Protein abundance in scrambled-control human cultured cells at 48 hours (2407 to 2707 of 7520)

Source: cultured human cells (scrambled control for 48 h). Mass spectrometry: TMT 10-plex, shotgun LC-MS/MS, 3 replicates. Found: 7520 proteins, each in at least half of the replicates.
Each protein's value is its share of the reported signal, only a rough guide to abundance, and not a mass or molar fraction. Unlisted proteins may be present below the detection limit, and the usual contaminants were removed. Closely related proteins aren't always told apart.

rank	gene	description	amount (ppm)
2407	DRG1	Developmentally-regulated GTP-binding protein 1	41
2408	CORO7	Coronin-7	41
2409	VPS28	Vacuolar protein sorting-associated protein 28 homolog	41
2410	RPS6KA3	Ribosomal protein S6 kinase alpha-3	41
2411	CDK7	Cyclin-dependent kinase 7	41
2412	UBE4A	Ubiquitin conjugation factor E4 A	41
2413	MEAK7	MTOR-associated protein MEAK7	41
2414	MCCC1	Methylcrotonoyl-CoA carboxylase subunit alpha, mitochondrial	41
2415	JUP	Junction plakoglobin	41
2416	LARP7	La-related protein 7	41
2417	BCAS2	Pre-mRNA-splicing factor SPF27	41
2418	XRCC1	DNA repair protein XRCC1	41
2419	TAGLN3	Transgelin-3	41
2420	TEX264	Testis-expressed protein 264	41
2421	MYO9B	Unconventional myosin-IXb	41
2422	BAZ1B	Tyrosine-protein kinase BAZ1B	41
2423	WIPI2	WD repeat domain phosphoinositide-interacting protein 2	41
2424	SEC24B	Protein transport protein Sec24B	41
2425	STXBP1	Syntaxin-binding protein 1	41
2426	NOM1	Nucleolar MIF4G domain-containing protein 1	41
2427	EXOSC1	Exosome complex component CSL4	41
2428	RER1	Protein RER1	41
2429	ARL3	ADP-ribosylation factor-like protein 3	41
2430	LAMTOR2	Ragulator complex protein LAMTOR2	41
2431	F2RL1	Proteinase-activated receptor 2	41
2432	PPP4R1	Serine/threonine-protein phosphatase 4 regulatory subunit 1	41
2433	ELP3	Elongator complex protein 3	41
2434	PLXNA1	Plexin-A1	41
2435	PSMG2	Proteasome assembly chaperone 2	41
2436	OGFR	Opioid growth factor receptor	41
2437	CRIM1	Cysteine-rich motor neuron 1 protein	41
2438	PURB	Transcriptional regulator protein Pur-beta	41
2439	ATP6V0C	V-type proton ATPase 16 kDa proteolipid subunit c	41
2440	KIF15	Kinesin-like protein KIF15	41
2441	MAP2K6	Dual specificity mitogen-activated protein kinase kinase 6	41
2442	RBBP9	Serine hydrolase RBBP9	41
2443	USP10	Ubiquitin carboxyl-terminal hydrolase 10	41
2444	HKDC1	Hexokinase HKDC1	41
2445	VPS4B	Vacuolar protein sorting-associated protein 4B	41
2446	MON2	Protein MON2 homolog	41
2447	STIM1	Stromal interaction molecule 1	41
2448	BYSL	Bystin	41
2449	RP2	Protein XRP2	40
2450	HDGFL3	Hepatoma-derived growth factor-related protein 3	40
2451	RBM4	RNA-binding protein 4	40
2452	CSNK1G3	Casein kinase I isoform gamma-3	40
2453	ALDH3A2	Aldehyde dehydrogenase family 3 member A2	40
2454	QRICH1	Transcriptional regulator QRICH1	40
2455	CUTA	Protein CutA	40
2456	CENPF	Centromere protein F	40
2457	NT5DC1	5'-nucleotidase domain-containing protein 1	40
2458	NEK9	Serine/threonine-protein kinase Nek9	40
2459	TIA1	Cytotoxic granule associated RNA binding protein TIA1	40
2460	ASPSCR1	Tether containing UBX domain for GLUT4	40
2461	LAMC1	Laminin subunit gamma-1	40
2462	RPP30	Ribonuclease P protein subunit p30	40
2463	TACO1	Translational activator of cytochrome c oxidase 1	40
2464	WASHC2A	WASH complex subunit 2A	40
2465	SMPD4	Sphingomyelin phosphodiesterase 4	40
2466	ALDOB	Fructose-bisphosphate aldolase B	40
2467	NOP10	H/ACA ribonucleoprotein complex subunit 3	40
2468	MTCL1	Microtubule cross-linking factor 1	40
2469	RNF113A	E3 ubiquitin-protein ligase RNF113A	40
2470	ATP5MG	ATP synthase F(0) complex subunit g, mitochondrial	40
2471	MGAT1	Alpha-1,3-mannosyl-glycoprotein 2-beta-N-acetylglucosaminyltransferase	40
2472	WDR33	pre-mRNA 3' end processing protein WDR33	40
2473	NDUFV1	NADH dehydrogenase [ubiquinone] flavoprotein 1, mitochondrial	39
2474	NADK2	NAD kinase 2, mitochondrial	39
2475	NT5C3A	Cytosolic 5'-nucleotidase 3A	39
2476	SPECC1L	Cytospin-A	39
2477	MRPL24	Large ribosomal subunit protein uL24m	39
2478	SUPV3L1	ATP-dependent RNA helicase SUPV3L1, mitochondrial	39
2479	HAT1	Histone acetyltransferase type B catalytic subunit	39
2480	GALK1	Galactokinase	39
2481	ARHGAP18	Rho GTPase-activating protein 18	39
2482	SRFBP1	Serum response factor-binding protein 1	39
2483	DNAJC11	DnaJ homolog subfamily C member 11	39
2484	CBL	E3 ubiquitin-protein ligase CBL	39
2485	PACSIN3	Protein kinase C and casein kinase substrate in neurons protein 3	39
2486	KIAA1755	Uncharacterized protein KIAA1755	39
2487	ASAP1	Arf-GAP with SH3 domain, ANK repeat and PH domain-containing protein 1	39
2488	TPBG	Trophoblast glycoprotein	39
2489	TBL3	Transducin beta-like protein 3	39
2490	ARID1A	AT-rich interactive domain-containing protein 1A	39
2491	CKAP2	Cytoskeleton-associated protein 2	39
2492	UBQLN2	Ubiquilin-2	39
2493	MTX1	Metaxin-1	38
2494	HEBP2	Heme-binding protein 2	38
2495	MRPL19	Large ribosomal subunit protein bL19m	38
2496	IVD	Isovaleryl-CoA dehydrogenase, mitochondrial	38
2497	OSBPL10	Oxysterol-binding protein-related protein 10	38
2498	LMF2	Lipase maturation factor 2	38
2499	TMED4	Transmembrane emp24 domain-containing protein 4	38
2500	DNAAF10	Dynein axonemal assembly factor 10	38
2501	NUCB2	Nucleobindin-2	38
2502	EFHD1	EF-hand domain-containing protein D1	38
2503	GGA1	ADP-ribosylation factor-binding protein GGA1	38
2504	CCNK	Cyclin-K	38
2505	PTGES2	Prostaglandin E synthase 2	38
2506	SPANXB1	Sperm protein associated with the nucleus on the X chromosome B1	38
2507	CTSB	Cathepsin B	38
2508	WWC3	Protein WWC3	38
2509	SEPTIN8	Septin-8	38
2510	PHKA1	Phosphorylase b kinase regulatory subunit alpha, skeletal muscle isoform	38
2511	TRIM32	E3 ubiquitin-protein ligase TRIM32	38
2512	UBE2E1	Ubiquitin-conjugating enzyme E2 E1	38
2513	RPA2	Replication protein A 32 kDa subunit	38
2514	NELFA	Negative elongation factor A	38
2515	RNPS1	RNA-binding protein with serine-rich domain 1	38
2516	SAMD9	Sterile alpha motif domain-containing protein 9	38
2517	KIF1C	Kinesin-like protein KIF1C	38
2518	TOLLIP	Toll-interacting protein	38
2519	AAR2	Protein AAR2 homolog	38
2520	UBE2I	SUMO-conjugating enzyme UBC9	38
2521	DERA	Deoxyribose-phosphate aldolase	38
2522	PFN2	Profilin-2	38
2523	IDH3G	Isocitrate dehydrogenase [NAD] subunit gamma, mitochondrial	38
2524	TRAPPC3	Trafficking protein particle complex subunit 3	38
2525	PPP1R7	Protein phosphatase 1 regulatory subunit 7	38
2526	RAP1A	Ras-related protein Rap-1A	38
2527	ITPR2	Inositol 1,4,5-trisphosphate-gated calcium channel ITPR2	38
2528	ALDH16A1	Aldehyde dehydrogenase family 16 member A1	38
2529	BOLA2	BolA-like protein 2	38
2530	SNW1	SNW domain-containing protein 1	38
2531	NISCH	Nischarin	38
2532	SEC61B	Protein transport protein Sec61 subunit beta	38
2533	KDSR	3-ketodihydrosphingosine reductase	38
2534	HSPA14	Heat shock 70 kDa protein 14	37
2535	FN3KRP	Ketosamine-3-kinase	37
2536	ACSS2	Acetyl-coenzyme A synthetase, cytoplasmic	37
2537	PSMG1	Proteasome assembly chaperone 1	37
2538	BRD4	Bromodomain-containing protein 4	37
2539	ATP13A1	Endoplasmic reticulum transmembrane helix translocase	37
2540	PPIG	Peptidyl-prolyl cis-trans isomerase G	37
2541	CDC42BPB	Serine/threonine-protein kinase MRCK beta	37
2542	MFAP1	Microfibrillar-associated protein 1	37
2543	ELOVL5	Very long chain fatty acid elongase 5	37
2544	NDC80	Kinetochore protein NDC80 homolog	37
2545	TXNDC12	Thioredoxin domain-containing protein 12	37
2546	PCID2	PCI domain-containing protein 2	37
2547	HINT2	Adenosine 5'-monophosphoramidase HINT2	37
2548	NAA11	N-alpha-acetyltransferase 11	37
2549	RBM15	RNA-binding protein 15	37
2550	FOXK1	Forkhead box protein K1	37
2551	ZC3H11A	Zinc finger CCCH domain-containing protein 11A	37
2552	CASKIN2	Caskin-2	37
2553	PRNP	Major prion protein	37
2554	PPIP5K2	Inositol hexakisphosphate and diphosphoinositol-pentakisphosphate kinase 2	37
2555	SLC4A2	Anion exchange protein 2	37
2556	PRXL2A	Peroxiredoxin-like 2A	37
2557	SIN3A	Paired amphipathic helix protein Sin3a	37
2558	PPM1A	Protein phosphatase 1A	37
2559	DAGLB	Diacylglycerol lipase-beta	37
2560	NAPG	Gamma-soluble NSF attachment protein	37
2561	ACTR3B	Actin-related protein 3B	37
2562	NOL10	Nucleolar protein 10	37
2563	MRPL38	Large ribosomal subunit protein mL38	36
2564	SERPINB9	Serpin B9	36
2565	WASHC2C	WASH complex subunit 2C	36
2566	SH3BGRL	Adapter SH3BGRL	36
2567	STX3	Syntaxin-3	36
2568	NEDD8	Ubiquitin-like protein NEDD8	36
2569	RABGGTB	Geranylgeranyl transferase type-2 subunit beta	36
2570	MRPS7	Small ribosomal subunit protein uS7m	36
2571	PLAT	Tissue-type plasminogen activator	36
2572	TRIR	Telomerase RNA component interacting RNase	36
2573	GABARAPL1	Gamma-aminobutyric acid receptor-associated protein-like 1	36
2574	SYNM	Synemin	36
2575	ATP5ME	ATP synthase F(0) complex subunit e, mitochondrial	36
2576	CCDC88A	Girdin	36
2577	S100A2	Protein S100-A2	36
2578	MGME1	Mitochondrial genome maintenance exonuclease 1	36
2579	GEMIN4	Gem-associated protein 4	36
2580	SLC20A1	Sodium-dependent phosphate transporter 1	36
2581	TRAF2	TNF receptor-associated factor 2	36
2582	DIABLO	Diablo IAP-binding mitochondrial protein	36
2583	NPM3	Nucleoplasmin-3	36
2584	PHKA2	Phosphorylase b kinase regulatory subunit alpha, liver isoform	36
2585	COX6B1	Cytochrome c oxidase subunit 6B1	36
2586	SNAP23	Synaptosomal-associated protein 23	36
2587	GPATCH8	G patch domain-containing protein 8	36
2588	HACD3	Very-long-chain (3R)-3-hydroxyacyl-CoA dehydratase 3	36
2589	QDPR	Dihydropteridine reductase	36
2590	ZNF593	Zinc finger protein 593	36
2591	MRPS16	Small ribosomal subunit protein bS16m	36
2592	RUFY2	RUN and FYVE domain-containing protein 2	36
2593	TRIM47	E3 ubiquitin-protein ligase TRIM47	36
2594	JMJD6	Bifunctional arginine demethylase and lysyl-hydroxylase JMJD6	36
2595	DCAF8	DDB1- and CUL4-associated factor 8	36
2596	STRN	Striatin	36
2597	TBC1D15	TBC1 domain family member 15	36
2598	REXO4	RNA exonuclease 4	36
2599	SDF4	45 kDa calcium-binding protein	36
2600	LPCAT1	Lysophosphatidylcholine acyltransferase 1	36
2601	PQBP1	Polyglutamine-binding protein 1	36
2602	INCENP	Inner centromere protein	36
2603	RIOK3	Serine/threonine-protein kinase RIO3	36
2604	SETD3	Actin-histidine N-methyltransferase	35
2605	EXOSC5	Exosome complex component RRP46	35
2606	GCC2	GRIP and coiled-coil domain-containing protein 2	35
2607	TUBGCP3	Gamma-tubulin complex component 3	35
2608	TRIP13	Pachytene checkpoint protein 2 homolog	35
2609	RNF20	E3 ubiquitin-protein ligase BRE1A	35
2610	LSM14A	Protein LSM14 homolog A	35
2611	ADAM9	Disintegrin and metalloproteinase domain-containing protein 9	35
2612	NELFCD	Negative elongation factor C/D	35
2613	MMP1	Interstitial collagenase	35
2614	TMEM165	Putative divalent cation/proton antiporter TMEM165	35
2615	MAPK8	Mitogen-activated protein kinase 8	35
2616	NOL11	Nucleolar protein 11	35
2617	UROD	Uroporphyrinogen decarboxylase	35
2618	GTF2B	Transcription initiation factor IIB	35
2619	ERCC2	General transcription and DNA repair factor IIH helicase subunit XPD	35
2620	FBXL18	F-box/LRR-repeat protein 18	35
2621	PPFIBP1	Liprin-beta-1	35
2622	AFAP1	Actin filament-associated protein 1	35
2623	NBN	Nibrin	35
2624	CGAS	Cyclic GMP-AMP synthase	35
2625	LAS1L	Ribosomal biogenesis protein LAS1L	35
2626	CHMP1B	Charged multivesicular body protein 1b	35
2627	AUP1	Lipid droplet-regulating VLDL assembly factor AUP1	35
2628	MRPS5	Small ribosomal subunit protein uS5m	35
2629	DRAP1	Dr1-associated corepressor	35
2630	SLC12A4	Solute carrier family 12 member 4	35
2631	ACAD8	Isobutyryl-CoA dehydrogenase, mitochondrial	35
2632	RBMS1	RNA-binding motif, single-stranded-interacting protein 1	35
2633	COPS5	COP9 signalosome complex subunit 5	35
2634	DCTN3	Dynactin subunit 3	35
2635	PELO	Protein pelota homolog	35
2636	TSPAN3	Tetraspanin-3	35
2637	ERC1	ELKS/Rab6-interacting/CAST family member 1	35
2638	ATP6AP1	V-type proton ATPase subunit S1	35
2639	GMPPB	Mannose-1-phosphate guanylyltransferase catalytic subunit beta	35
2640	NDUFA9	NADH dehydrogenase [ubiquinone] 1 alpha subcomplex subunit 9, mitochondrial	35
2641	RBMS3	RNA-binding motif, single-stranded-interacting protein 3	35
2642	NME7	Nucleoside diphosphate kinase homolog 7	35
2643	THUMPD3	tRNA (guanine(6)-N(2))-methyltransferase THUMP3	35
2644	FNBP1L	Formin-binding protein 1-like	35
2645	NUDT9	ADP-ribose pyrophosphatase, mitochondrial	35
2646	HYI	Putative hydroxypyruvate isomerase	35
2647	NAE1	NEDD8-activating enzyme E1 regulatory subunit	35
2648	NIT1	Deaminated glutathione amidase	35
2649	EPHB4	Ephrin type-B receptor 4	34
2650	RBMS2	RNA-binding motif, single-stranded-interacting protein 2	34
2651	RTCA	RNA 3'-terminal phosphate cyclase	34
2652	PKP2	Plakophilin-2	34
2653	MRPS30	Large ribosomal subunit protein mL65	34
2654	OGFOD1	Prolyl 3-hydroxylase OGFOD1	34
2655	GET4	Golgi to ER traffic protein 4 homolog	34
2656	GNA12	Guanine nucleotide-binding protein subunit alpha-12	34
2657	PWP2	Periodic tryptophan protein 2 homolog	34
2658	MRPL22	Large ribosomal subunit protein uL22m	34
2659	POGZ	Pogo transposable element with ZNF domain	34
2660	SMAD3	Mothers against decapentaplegic homolog 3	34
2661	VPS50	Syndetin	34
2662	DPH5	Diphthine methyl ester synthase	34
2663	ATAD2	ATPase family AAA domain-containing protein 2	34
2664	BASP1	Brain acid soluble protein 1	34
2665	VAMP8	Vesicle-associated membrane protein 8	34
2666	RIPK1	Receptor-interacting serine/threonine-protein kinase 1	34
2667	VMP1	Vacuole membrane protein 1	34
2668	NEDD1	Protein NEDD1	34
2669	RRP1	Ribosomal RNA processing protein 1 homolog A	34
2670	CEP250	Centrosome-associated protein CEP250	34
2671	MRPS2	Small ribosomal subunit protein uS2m	34
2672	UTP14A	U3 small nucleolar RNA-associated protein 14 homolog A	34
2673	CDC23	Cell division cycle protein 23 homolog	34
2674	PRC1	Protein regulator of cytokinesis 1	34
2675	WDR45B	WD repeat domain phosphoinositide-interacting protein 3	34
2676	MDN1	Midasin	34
2677	EPB41L3	Band 4.1-like protein 3	34
2678	NDC1	Nucleoporin NDC1	34
2679	WDR5	WD repeat-containing protein 5	34
2680	LOXL2	Lysyl oxidase homolog 2	34
2681	PCNP	PEST proteolytic signal-containing nuclear protein	34
2682	TIMP1	Metalloproteinase inhibitor 1	34
2683	SEPTIN10	Septin-10	34
2684	MAP1LC3A	Microtubule-associated protein 1 light chain 3 alpha	34
2685	ATP6V0A2	V-type proton ATPase 116 kDa subunit a 2	34
2686	SMAD2	Mothers against decapentaplegic homolog 2	34
2687	RABIF	Guanine nucleotide exchange factor MSS4	34
2688	CSNK1G1	Casein kinase I isoform gamma-1	34
2689	TNPO3	Transportin-3	34
2690	ITGAV	Integrin alpha-V	34
2691	UBA5	Ubiquitin-like modifier-activating enzyme 5	33
2692	CEP290	Centrosomal protein of 290 kDa	33
2693	UFC1	Ubiquitin-fold modifier-conjugating enzyme 1	33
2694	TM9SF1	Transmembrane 9 superfamily member 1	33
2695	DDX56	Probable ATP-dependent RNA helicase DDX56	33
2696	SRP14	Signal recognition particle 14 kDa protein	33
2697	YTHDF3	YTH domain-containing family protein 3	33
2698	STX10	Syntaxin-10	33
2699	DDX20	Probable ATP-dependent RNA helicase DDX20	33
2700	NGLY1	Peptide-N(4)-(N-acetyl-beta-glucosaminyl)asparagine amidase	33
2701	CBX1	Chromobox protein homolog 1	33
2702	RBM4B	RNA-binding protein 4B	33
2703	PGM2L1	Glucose 1,6-bisphosphate synthase	33
2704	MRPL11	Large ribosomal subunit protein uL11m	33
2705	PPAT	Amidophosphoribosyltransferase	33
2706	NECTIN2	Nectin-2	33
2707	AFG1L	AFG1-like ATPase	33